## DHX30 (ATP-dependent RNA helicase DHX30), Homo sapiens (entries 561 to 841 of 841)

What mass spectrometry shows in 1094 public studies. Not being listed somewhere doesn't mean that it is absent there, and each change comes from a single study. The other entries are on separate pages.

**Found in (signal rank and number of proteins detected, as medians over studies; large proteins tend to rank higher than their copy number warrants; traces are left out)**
  skeletal muscle myotubes  no. 1900 of 3300 (1 study)
  LP-1 cells  no. 3000 of 8100 (1 study)
  AMO-1 cells  no. 2100 of 3900 (2 studies, 1500 to 2600)
  NUGC-4 cells  no. 1600 of 2300 (1 study)
  Caki-1 cells  no. 1900 of 3400 (1 study)
  sperm  no. 2400 of 5000 (3 studies, 2200 to 3200)
  Caki-2 cells  no. 1900 of 3300 (1 study)
  endometrium  no. 2100 of 4000 (1 study)
  choroid plexus organoids  no. 2700 of 6300 (1 study)
  kidney  no. 2300 of 4500 (3 studies, 1500 to 3100)
  kidney organoids  no. 2100 of 3800 (2 studies, 2100 to 2200)
  OPM-2 cells  no. 3100 of 8100 (1 study)
  small airway  no. 1800 of 2600 (1 study)
  C3A cells  no. 2000 of 3400 (1 study)
  ALL-SIL cells  no. 2000 of 3300 (1 study)
  OKF6/TERT1 cells  no. 2200 of 4100 (1 study)
  mobilized peripheral blood CD34+ cells  no. 3200 of 8300 (1 study)
  dermal fibroblasts  no. 2600 of 5700 (8 studies, middle half 2100 to 3300)
  UPMM2 cells  no. 1900 of 3000 (1 study)
  left ventricle  no. 2800 of 6200 (3 studies, 2400 to 2800)
  colorectal tumor  no. 2800 of 6100 (3 studies, 2100 to 3400)
  memory T cells  no. 2600 of 5500 (1 study)
  right atrium  no. 2600 of 5200 (2 studies, 2300 to 2800)
  skin  no. 2600 of 5200 (3 studies, 2000 to 3400)
  liver  no. 2600 of 5300 (7 studies, 2500 to 4200)
  AGS cells  no. 2600 of 5300 (3 studies, 2100 to 2600)
  H1944 cells  no. 1800 of 2700 (1 study)
  A549-ACE2 cells (Homo sapiens with Severe acute respiratory syndrome-related coronavirus)  no. 2700 of 5700 (1 study)
  high-grade glioma  no. 2400 of 4600 (1 study)
  sensorimotor cortex  no. 2000 of 3200 (1 study)
  pancreas  no. 2900 of 6200 (3 studies, 1200 to 3000)
  differentiated neurons  no. 2000 of 3200 (1 study)
  neuroepithelial stem cells  no. 2100 of 3200 (1 study)
  HCC1937 cells  no. 2300 of 4100 (1 study)
  H1975 cells  no. 2000 of 3000 (1 study)
  cerebellum  no. 2200 of 3800 (3 studies, 2000 to 2400)
  articular chondrocytes  no. 3100 of 7200 (1 study)
  substantia nigra  no. 2600 of 5000 (2 studies, 2200 to 3000)
  nasal mucosa  no. 2300 of 4000 (1 study)
  leukemic stem/progenitor cells  no. 3300 of 7800 (1 study)
  myocardium  no. 2000 of 2800 (1 study)
  thyroid gland  no. 2400 of 4100 (2 studies, 2300 to 2500)
  keratinocytes  no. 2400 of 4400 (2 studies, 2400 to 2500)
  pheochromocytoma cells  no. 2200 of 3600 (1 study)
  middle temporal gyrus  no. 2100 of 3200 (1 study)
  myotubes  no. 2600 of 4800 (1 study)
  cardiac microtissue  no. 2200 of 3300 (1 study)
  BxPC-3 cells  no. 2200 of 3300 (3 studies, 1500 to 2200)
  colorectal adenoma  no. 2700 of 5200 (2 studies, 2400 to 3000)
  bronchial epithelial cells  no. 2600 of 4600 (2 studies, 2300 to 2900)
  colon  no. 2500 of 4400 (3 studies, 2400 to 3600)
  EBC-1 cells  no. 3200 of 7100 (1 study)
  intestinal organoid monolayers (Homo sapiens with microbial community)  no. 3100 of 6300 (1 study)
  liver spheroids  no. 3000 of 5900 (1 study)
  limbal epithelial stem cells  no. 2500 of 4100 (1 study)
  NCI-H1650 cells  no. 2200 of 3300 (1 study)
  SK-HEP-1 cells  no. 2300 of 3600 (1 study)
  JSQ-3 cells  no. 2200 of 3300 (1 study)
  MUTZ-3 cells  no. 2500 of 4200 (1 study)
  lung microvascular endothelial cells  no. 2700 of 4600 (1 study)
  lung  no. 3400 of 7300 (4 studies, 1100 to 3800)
  dermal lymphatic endothelial cells  no. 2700 of 4600 (1 study)
  coronary artery endothelial cells  no. 2800 of 4800 (1 study)
  HMy2.C1R cells  no. 3500 of 7700 (1 study)
  bronchial epithelial cells (Homo sapiens with Severe acute respiratory syndrome-related coronavirus)  no. 2900 of 5400 (1 study)
  lung tumor  no. 3000 of 5700 (4 studies, 2300 to 4300)
  vertebra bone marrow  no. 3000 of 5400 (1 study)
  occipital artery  no. 2600 of 4200 (1 study)
  AML blasts  no. 3100 of 5800 (2 studies, 2500 to 3700)
  SNU-387 cells  no. 3200 of 6300 (2 studies, 2400 to 4000)
  left atrium  no. 3000 of 5300 (1 study)
  A431 cells  no. 3600 of 8000 (2 studies, 3300 to 4000)
  temporal artery  no. 2700 of 4200 (1 study)
  bronchial epithelial cells (Homo sapiens with Severe acute respiratory syndrome coronavirus 2)  no. 3000 of 5400 (1 study)
  bile duct  no. 2800 of 4600 (1 study)
  microglia  no. 3500 of 7200 (1 study)
  HK-2 cells (Homo sapiens with Severe acute respiratory syndrome coronavirus 2)  no. 2800 of 4300 (1 study)
  colon mucosa  no. 3000 of 4900 (1 study)
  brainstem  no. 2700 of 4000 (1 study)
  dental pulp stem cells  no. 2800 of 4400 (1 study)
  transplanted colon organoids  no. 3500 of 6700 (1 study)
  skull bone marrow  no. 2900 of 4300 (1 study)
  pelvis bone marrow  no. 3300 of 5500 (1 study)
  thoracic aorta  no. 3600 of 6800 (1 study)
  colon goblet cells  no. 3800 of 6800 (1 study)
  monocyte-derived macrophages  no. 3500 of 5900 (3 studies, 2800 to 4100)
  RCC4 cells  no. 3700 of 6300 (1 study)
  skin organoid epidermis  no. 4000 of 7100 (1 study)
  tonsil  no. 3500 of 5000 (1 study)
  cultured adipocytes  no. 3800 of 6000 (1 study)
  jejunal mucosa  no. 4000 of 6400 (1 study)
  jejunal enterocytes  no. 4200 of 6200 (1 study)

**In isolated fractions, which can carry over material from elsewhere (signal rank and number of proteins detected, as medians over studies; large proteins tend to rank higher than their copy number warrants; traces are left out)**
  U2OS cells, mitochondria  no. 49 of 2100 (1 study)
  K562 cells, mitochondria  no. 75 of 3100 (1 study)
  PC-3 cells, membranes  no. 130 of 4600 (1 study)
  H1299 cells, nuclear inclusions  no. 110 of 3300 (1 study)
  HEK293 cells, mitochondria  no. 120 of 2900 (7 studies, 93 to 790)
  HEK293T cells, polyG inclusions  no. 54 of 520 (1 study)
  HCT116 cells, mitochondria  no. 130 of 1900 (2 studies, 71 to 180)
  HEK293T cells, microsomes  no. 270 of 6400 (1 study)
  HEK293 cells, polysome fractions 9-10  no. 190 of 2900 (1 study)
  T128 cells, cell surface  no. 200 of 2800 (1 study)
  fibroblasts, organelles  no. 360 of 6700 (1 study)
  HEK293T cells, FUS droplets  no. 220 of 2400 (1 study)
  fibroblasts, organelles (Homo sapiens with Murine respirovirus)  no. 380 of 6700 (1 study)
  RPE1 cells, chromatin  no. 320 of 4600 (1 study)
  HEK293 cells, polysome fractions 11-20  no. 230 of 2300 (1 study)
  HEK293 cells, Sarkosyl-soluble fraction  no. 290 of 3300 (1 study)
  Huh7 cells, cytoplasm  no. 390 of 5700 (1 study)
  HepG2 cells, mitochondria  no. 220 of 1700 (1 study)
  HEK293T cells, mitoribosomes  no. 140 of 580 (1 study)
  K562 cells, lysosomal insoluble fraction  no. 350 of 3600 (1 study)
  iPSC-derived cortical neurons, insoluble fraction  no. 330 of 3200 (1 study)
  HEK293T cells, REEP5-positive ER membrane vesicles  no. 360 of 3700 (1 study)
  HEK293F cells, nucleus  no. 450 of 5100 (1 study)
  metastatic melanoma tissue, extracellular vesicles  no. 520 of 6000 (1 study)
  HAP1 cells, mitochondria  no. 350 of 2700 (1 study)
  cerebral cortex, synaptoneurosomes  no. 530 of 5400 (1 study)
  Huh7 cells, nucleus  no. 480 of 4200 (1 study)
  HEK293T cells, mitochondria  no. 390 of 2800 (3 studies, 200 to 610)
  angular gyrus, sarkosyl-insoluble fraction  no. 650 of 7500 (1 study)
  HEK293F cells, cytoplasm  no. 590 of 5700 (1 study)
  fibroblasts, nucleus  no. 630 of 6600 (1 study)
  HEK293F cells, sucrose cushion pellet  no. 350 of 2000 (1 study)
  fibroblasts, nucleus (Homo sapiens with Murine respirovirus)  no. 650 of 6600 (1 study)
  HCT116 cells, nucleus  no. 470 of 3100 (4 studies, 200 to 750)
  HAP1 cells, nucleus  no. 410 of 2400 (1 study)
  Huh7 cells, polysomes (Homo sapiens with Zika virus)  no. 270 of 960 (1 study)
  K562 cells, mitochondria soluble fraction  no. 420 of 2200 (1 study)
  HEK293 cells, chromatin  no. 610 of 4500 (1 study)
  glioblastoma cells, mitochondria-associated membranes  no. 810 of 7500 (1 study)
  U2OS cells, microtubule-enriched residue  no. 500 of 2800 (1 study)
  SK-BR-3 cells, membranes  no. 470 of 2500 (1 study)
  MOLM-13 cells, mitochondria  no. 450 of 2100 (1 study)
  LAPC-4 cells, extracellular vesicles  no. 740 of 5600 (1 study)
  HEK293 cells, nucleoplasm  no. 670 of 3700 (2 studies, 450 to 900)
  U2OS cells, chromatin  no. 670 of 3600 (2 studies, 640 to 700)
  HEK293T cells, extracellular vesicles  no. 760 of 4200 (1 study)
  IMR-90 cells, insoluble fraction  no. 1000 of 7300 (1 study)
  16HBE14o- cells, microvesicles  no. 750 of 3800 (1 study)
  RPE1 cells, DNA-protein cross-links  no. 580 of 2200 (1 study)
  HCT116 cells, membranes  no. 720 of 3100 (2 studies, 470 to 960)
  MIA PaCa-2 cells, membranes  no. 620 of 2300 (1 study)
  U2OS cells, mitochondria-enriched membranes  no. 820 of 3900 (1 study)
  K562 cells, NP-40-soluble fraction  no. 1000 of 5400 (1 study)
  PNT2 cells, membranes  no. 780 of 3000 (1 study)
  HCT116 cells, cytoplasm  no. 760 of 2700 (1 study)
  virions (Zaire ebolavirus with Homo sapiens)  no. 870 of 3300 (1 study)
  HEK293F cells, microsomes  no. 890 of 3500 (1 study)
  RS4;11 cells, cell surface  no. 780 of 2600 (1 study)
  K562 cells, lysosomes  no. 930 of 3700 (1 study)
  K562 cells, mitochondria insoluble fraction  no. 800 of 2700 (1 study)
  kidney organoids, extracellular matrix  no. 940 of 3500 (1 study)
  BLaER1 cells, chromatin  no. 1200 of 4800 (1 study)
  cerebral cortex, microvessels  no. 1400 of 6100 (1 study)
  MDA-MB-231 cells, nucleus  no. 1300 of 4600 (1 study)
  rhabdomyosarcoma cells, membranes  no. 1300 of 4500 (1 study)
  fibroblasts, cytosol (Homo sapiens with Murine respirovirus)  no. 1700 of 5900 (1 study)
  fibroblasts, cytosol  no. 1700 of 6100 (1 study)

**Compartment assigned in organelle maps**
  mitochondrion  MRC-5 cells, fibroblasts, HFFF2 cells, HEK293 cells

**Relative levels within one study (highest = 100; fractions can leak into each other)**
  RKO cells 100, induced pluripotent stem cells 78, HT-29 cells 50
  RS4;11 cells cell surface 100, BEL-1 cells cell surface 70, SEM cells cell surface 68, KOPN-8 cells cell surface 55, down to REH cells cell surface 17
  THP-1 cells 100, SET-2 cells 100, Kasumi-1 cells 97, MM6 cells 90, down to UT-7 cells 30
  SH-4 cells 100, SK-MEL-3 cells 96, G-361 cells 93, SK-MEL-1 cells 79, down to RPMI-7951 cells 37
  2102Ep cells 100, embryonic stem cells 90, foreskin fibroblasts 20
  SK-BR-3 cells membranes 100, PNT2 cells membranes 63, Caco-2 cells membranes 26
  fractions of trophectoderm stem cells: nanovesicles 100, whole 41
  HEK293T cells 100, Jurkat cells 73, SK-N-AS cells 40, CAL-33 cells 30
  HEK293T cells 100, HCT116 cells 93, U2OS cells 60, RPE1 cells 55
  HuH-1 cells 100, HLE cells 66, Huh7 cells 63, HepG2 cells 63, down to SNU-387 cells 16
  BLM cells 100, K562 cells 97, SK-MEL-2 cells 95, SK-MEL-147 cells 94, down to A431 cells 22
  MIA PaCa-2 cells 100, Panc 10.05 cells 48, PANC-1 cells 46, SW1990 cells 38, down to AsPC-1 cells 27
  HuH-1 cells 100, PH5CM-LTb1 cells 79, HLE cells 66, PH5CH-LTm cells 65, down to SNU-387 cells 15
  NIH:OVCAR-3 cells 100, A2780 cells 94, IGROV1 cells 71, ES-2 cells 67, down to SK-OV-3 cells 26
  fractions of MDA-MB-231 cells: motile vesicles 100, blebbisomes 67, large extracellular vesicles 29, small extracellular vesicles 7

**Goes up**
  22Rv1 prostate cancer cells vs benign RWPE-1 cells, both in MEM [human 22Rv1 prostate cancer cells vs human RWPE-1 benign prostate epithelial cells]: 3.4-fold (n=3)
  EBV infection (2 days) vs uninfected [primary B cells isolated from human peripheral blood and cultured]: 1.9-fold (n=3)
  EBV infection (4 days) vs uninfected [primary B cells isolated from human peripheral blood and cultured]: 1.9-fold (n=3)
  EBV infection (7 days) vs uninfected [primary B cells isolated from human peripheral blood and cultured]: 1.3-fold (n=3)
  triple-negative breast tumor vs matched adjacent non-tumor tissue [surgically resected breast tissue from patients with triple-negative breast cancer]: 1.6-fold (n=9)
  48 h after BCR stimulation vs before stimulation [primary chronic lymphocytic leukemia B cells from peripheral blood of patients, cultured ex vivo]: 2-fold (n=6)
  96 h after BCR stimulation vs before stimulation [primary chronic lymphocytic leukemia B cells from peripheral blood of patients, cultured ex vivo]: 2.4-fold (n=6)
  colon tumour vs non-tumour mucosa [extracellular vesicles isolated from the interstitium of human colon tissue]: 2.6-fold (n=10)
  colorectal cancer tumor vs adjacent normal tissue [colon tissue from colorectal cancer patients]: 1.8-fold (n=45)
  60 days of differentiation vs undifferentiated stem cells [human neocortex-derived neuroepithelial stem cell cultures]: 1.8-fold (n=3)
  90 days of differentiation vs undifferentiated stem cells [human neocortex-derived neuroepithelial stem cell cultures]: 2-fold (n=3)
  invasive carcinoma vs FOXJ1-negative epithelium [laser-microdissected epithelial cells from human fallopian tube lesions and high-grade serous carcinoma]: 1.5-fold (n=6)
  HCMV infection (48 h) vs mock, in wild-type cells [human HFF-1 foreskin fibroblasts]: 1.7-fold (n=4)
  HCMV infection (72 h) vs mock, in wild-type cells [human HFF-1 foreskin fibroblasts]: 2.2-fold (n=4)
  HCMV infection (48 h) vs mock, in ZAP knockout cells [human HFF-1 foreskin fibroblasts]: 1.5-fold (n=4)
  HCMV infection (72 h) vs mock, in ZAP knockout cells [human HFF-1 foreskin fibroblasts]: 1.8-fold (n=4)
  FAM134A/B/C, TEX264 and CCPG1 quintuple knockout vs wild type [day-12 induced neurons derived from human H9 embryonic stem cells]: 1.5-fold (n=3)
  CCPG1 loss added to FAM134A/B/C and TEX264 quadruple knockout (quintuple vs quadruple knockout) [day-12 induced neurons derived from human H9 embryonic stem cells]: 1.4-fold (n=3)
  day 5 vs day 0 of doxycycline-induced NGN3 differentiation [human NGN3-inducible iPSC-derived neurons (NGN3m line) differentiated in culture]: 1.6-fold (n=3)
  hepatocellular carcinoma tumor vs adjacent non-tumor tissue [liver tissue from patients with hepatocellular carcinoma]: 3.4-fold (n=124)
  lymphocyte-rich hepatocellular carcinoma vs adjacent normal tissue [formalin-fixed paraffin-embedded liver tissue from patients with hepatocellular carcinoma]: 1.7-fold (n=13)
  hepatocellular carcinoma tumor vs adjacent non-tumorous liver [immune cell-depleted cell pellets (tumor, hepatocyte and stromal cells) from liver tissue of patients with hepatocellular carcinoma]: 3.3-fold (n=29)
  MDA-MB-231 triple-negative breast cancer cells vs non-tumorigenic MCF-10A cells [human MDA-MB-231 breast cancer cells vs human MCF-10A breast epithelial cells]: 1.8-fold (n=9)
  PC3 prostate cancer cells vs benign RWPE-1 cells, both in MEM [human PC3 prostate cancer cells vs human RWPE-1 benign prostate epithelial cells]: 2-fold (n=3)
  32 °C vs 37 °C in non-silencing control cells [human U-2 OS osteosarcoma cells]: 1.6-fold (n=4)
  32 °C vs 37 °C in CPSF6 knockdown cells [human U-2 OS osteosarcoma cells]: 1.6-fold (n=4)

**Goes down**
  6 Gy irradiation (48 h) vs untreated, in PBRM1 knockout cells [human 1BR3-hTERT immortalized fibroblasts]: 1.3-fold (n=2)
  long-term zinc treatment vs untreated [human 22Rv1 prostate cancer cells]: 1.5-fold (n=3)
  PeS-9 (4 µM, 48 h) vs DMSO vehicle [human 22Rv1 prostate cancer cells]: 1.6-fold (n=3)
  24 h after induction vs uninduced, both DMSO vehicle [chromatin fraction of human BLaER1 cells]: 1.9-fold (n=3)
  prototypic OROV BeAn infection vs mock [brain organoids derived from human induced pluripotent stem cells]: 2-fold (n=3)
  novel reassortant OROV infection vs mock [brain organoids derived from human induced pluripotent stem cells]: 1.9-fold (n=3)
  RS-35d (20 µM, 24 h) vs DMSO vehicle [human BxPC-3 pancreatic ductal adenocarcinoma cells]: 3.7-fold (n=3)
  IMT1 (24 h) vs untreated [cultured human cancer cells]: 1.7-fold (n=5)
  IMT1 (48 h) vs untreated [cultured human cancer cells]: 1.6-fold (n=5)
  differentiated cells vs stem cells [differentiated epithelial cells of human colon organoids grown in vitro vs stem cells of human colon organoids grown in vitro]: 1.5-fold (n=3)
  GC7 vs untreated [human DU145 prostate cancer cells]: 1.6-fold (n=3)
  embryoid body differentiation vs undifferentiated stem cells [embryoid bodies differentiated from human HS980 embryonic stem cells vs human HS980 embryonic stem cells]: 1.5-fold (n=3)
  neoplastic parenchyma vs histologically healthy acinar parenchyma [microdissected parenchymal regions of pancreas from pancreatic ductal adenocarcinoma patients]: 1.9-fold (n=9)
  MRPS31 knockout vs wild type [human HEK293 cells]: 1.7-fold (n=4)
  chronic heat stress 39 °C for 1 day vs 37 °C, Hsp90α knockout [human HEK293T cells]: 2-fold (n=3)
  chronic heat stress 39 °C for 4 days vs 37 °C, Hsp90α knockout [human HEK293T cells]: 1.6-fold (n=3)
  chronic heat stress 39 °C for 1 day vs 37 °C, Hsp90β knockout [human HEK293T cells]: 1.8-fold (n=3)
  chronic heat stress 39 °C for 4 days vs 37 °C, Hsp90β knockout [human HEK293T cells]: 1.9-fold (n=3)
  ATP5PD knockout vs wild type [human HEK293T cells]: 1.6-fold (n=3)
  14 days on 3D PDMS scaffolds vs day 0 [CD34-positive hematopoietic stem cells from mobilized peripheral blood of healthy donors, expanded in vitro]: 1.7-fold (n=4)
  day 12 of hepatogenic differentiation vs day 0 undifferentiated [human induced pluripotent stem cells undergoing hepatogenic differentiation]: 1.8-fold (n=4)
  PHD2 and GSTP1 double knockout vs control [human HT29 colorectal cancer cells]: 1.5-fold (n=3)
  25 µM mitragynine (24 h) vs DMSO vehicle [human HT-29 colorectal adenocarcinoma cells]: 1.6-fold (n=5)
  50 µM mitragynine (24 h) vs DMSO vehicle [human HT-29 colorectal adenocarcinoma cells]: 1.6-fold (n=5)
  ionizing radiation-induced senescence vs proliferating cells [human hTERT RPE-1 retinal pigment epithelial cells]: 2.4-fold (n=4)
  replicative senescent vs proliferative [NP-40-soluble fraction of human IMR90 lung fibroblasts]: 1.5-fold (n=4)
  induced hepatocytes vs iPSCs, both control [induced hepatocytes differentiated from human iPSCs in culture vs human induced pluripotent stem cells]: 1.7-fold (n=5)
  iPSC 201B7 vs parental dermal fibroblasts [human induced pluripotent stem cells 201B7 vs human dermal fibroblasts HDF1388 in culture]: 5.7-fold (n=3)
  day 60 vs day 5 of maturation, cTnC D65A mutant [human iPSC-derived cardiomyocytes]: 3.4-fold (n=3)
  IFNγ plus LPS vs IL-4 (48 h) [macrophages differentiated from human induced pluripotent stem cells]: 1.5-fold (n=3)
  day 17 of differentiation vs day 0 iPSCs [human Ff-I01 iPSCs differentiated into hepatocyte-like cells in 2D culture]: 1.4-fold (n=2)
  apical-out suspension culture vs Matrigel culture, both in differentiation medium for 6 days [human jejunal enteroids derived from adult stem cells]: 1.8-fold (n=4)
  C646 (20 µM) vs DMSO [human Jurkat T cells]: 2.9-fold (n=3)
  MYLIP knockdown vs non-targeting control [lysosomes isolated by Lyso-IP from human K562 CRISPRi cells (total lysosomal extract)]: 1.4-fold (n=3)
  ATP6V1E1 knockdown vs non-targeting control [lysosomes isolated by Lyso-IP from human K562 CRISPRi cells (total lysosomal extract)]: 1.4-fold (n=3)
  CL1-5 cell line vs CL1-0 cell line [membrane proteins from human lung adenocarcinoma cell lines]: 2-fold (n=3)
  TGF-β1 (10 days) vs untreated [human MCF10A cells]: 1.3-fold (n=2)
  FGF2 (24 h) vs control [human MCF-7 breast cancer cells]: 2.3-fold (n=3)
  STARD7 shRNA knockdown vs control shRNA [human MCF7 breast cancer cells]: 1.5-fold (n=3)
  palbociclib (7 days) vs DMSO, in serum-containing medium [human MDA-MB-231 breast cancer cells]: 2.1-fold (n=2)
  palbociclib (7 days) vs DMSO, serum-free medium for the last 24 h [human MDA-MB-231 breast cancer cells]: 1.8-fold (n=3)
  Melbourne Medium vs conventional DMEM, both in 2D culture [human MDA-MB-231 breast cancer cells]: 1.7-fold (n=4)
  100 nM crenolanib vs DMSO control [human MOLM-14 acute myeloid leukemia cells]: 1.6-fold (n=3)
  crenolanib plus HPI-1 combination vs DMSO control [human MOLM-14 acute myeloid leukemia cells]: 1.3-fold (n=3)
  BCL2 inhibitor (72 h) vs DMSO [human high-grade serous ovarian cancer cells]: 1.6-fold (n=3)
  day 3 vs day 0 of neuronal induction, 2D culture [human ReNcell neural stem cells differentiated into neurons]: 1.6-fold (n=2)
  day 8 vs day 0 of neuronal induction, 2D culture [human ReNcell neural stem cells differentiated into neurons]: 1.5-fold (n=2)
  day 18 vs day 0 of neuronal induction, 2D culture [human ReNcell neural stem cells differentiated into neurons]: 1.5-fold (n=2)
  palbociclib 6 days vs 2 days [human RPE1 cells arrested in G1 with palbociclib]: 1.3-fold (n=3)
  6 h recovery vs no recovery after 1.75 mM formaldehyde, wild type [DNA-cross-linked proteins purified (PxP) from human RPE1 cells]: 3.8-fold (n=3)
  CTCF degradation by IAA (24 h) vs untreated [human SEM B-cell acute lymphoblastic leukemia cells carrying an auxin-inducible degron on CTCF]: 1.3-fold (n=3)
  CTCF degradation by IAA (48 h) vs untreated [human SEM B-cell acute lymphoblastic leukemia cells carrying an auxin-inducible degron on CTCF]: 1.6-fold (n=3)
  differentiation for 10 days vs undifferentiated, wild type [human SH-SY5Y neuroblastoma cells]: 1.6-fold (n=3)
  MZ1-resistant vs parental [human SUM159 breast cancer cells]: 2-fold (n=4)
  DON vs untreated [human U1 promonocytic cells latently infected with HIV-1]: 1.4-fold (n=3)
  DON plus prostratin vs untreated [human U1 promonocytic cells latently infected with HIV-1]: 1.4-fold (n=3)

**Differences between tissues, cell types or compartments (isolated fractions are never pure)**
  embryonal carcinoma cells vs foreskin fibroblasts [Homo sapiens]: 5.2-fold higher (n=3)
  nucleus vs cytoplasm in mock-infected cells [Homo sapiens cultured cells]: 8.7-fold higher (n=4)
  embryonic stem cells vs foreskin fibroblasts [Homo sapiens]: 4.1-fold higher (n=3)
  fibroblastic foci vs IPF alveoli [laser-capture microdissected formalin-fixed lung tissue from humans]: 4-fold higher (n=12)
  fibroblasts vs iPSCs [Homo sapiens]: 1.4-fold lower (n=3)
  foreskin fibroblasts vs H9 embryonic stem cells [Homo sapiens]: 1.4-fold lower (n=3)
  foreskin fibroblasts vs HS980 embryonic stem cells [Homo sapiens]: 1.5-fold lower (n=3)
  nuclear fraction vs cytoplasmic fraction [Homo sapiens HEK293F cells]: 1.5-fold higher (n=4)
  HT-29 cells vs iPSCs [Homo sapiens]: 1.5-fold lower (n=3)
  hiPS cells vs HEK293 cells, both carrying inducible KRAB-dCas9 [Homo sapiens]: 2.7-fold lower (n=3)
  neurites vs somata, wild-type ZNF804A [Homo sapiens iPSC-derived cortical neurons]: 1.7-fold lower (n=5)
  KURAMOCHI vs NIHOVCAR3 cells [Homo sapiens]: 2-fold lower (n=6)
  MCF-7 vs HEK293 cells [Homo sapiens]: 2.7-fold lower (n=3)
  MoVes vs small EVs [extracellular vesicles from human MDA-MB-231 breast cancer cells]: 16-fold higher (n=3)
  hSYN1::dTomato+ neurons vs SOX2::EGFP+ progenitors at day 60 [Homo sapiens]: 1.4-fold higher (n=3)
  islets vs exocrine tissue, non-pregnant [Homo sapiens]: 1.8-fold higher (n=6)
  SCC-25 cells vs HSC-6 cells [Homo sapiens]: 3-fold lower (n=3)
  extruded nanovesicles vs whole cell lysate [Homo sapiens trophectoderm stem cells]: 2.1-fold higher (n=5)

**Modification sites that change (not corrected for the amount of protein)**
  S226 phosphorylation (Q7L2E3): 30 min anti-IgM stimulation vs unstimulated, both with DMSO solvent [human BL-2 Burkitt lymphoma cells]: 1.3-fold higher (n=2)
  S226 phosphorylation (Q7L2E3): 10% serum (10 min) vs untreated [human cardiac myocytes (HCM) in culture]: 33-fold lower (n=4)
  S226 phosphorylation (Q7L2E3): 10% serum (10 min) vs untreated [human HaCaT cells]: 63-fold higher (n=4)
  S6 phosphorylation (Q7L2E3): vvDD-IL2 vaccinia virus infection vs mock [human PANC-1 pancreatic carcinoma cells]: 1.4-fold higher (n=4)
  T1047 phosphorylation (Q7L2E3): 30 min anti-IgM stimulation vs unstimulated, both with DMSO solvent [human BL-2 Burkitt lymphoma cells]: 1.5-fold higher (n=2)
  T1117 phosphorylation (Q7L2E3): glucagon vs vehicle [human hepatocellular carcinoma cells, phosphopeptide-enriched]: quantified only in glucagon (n=4)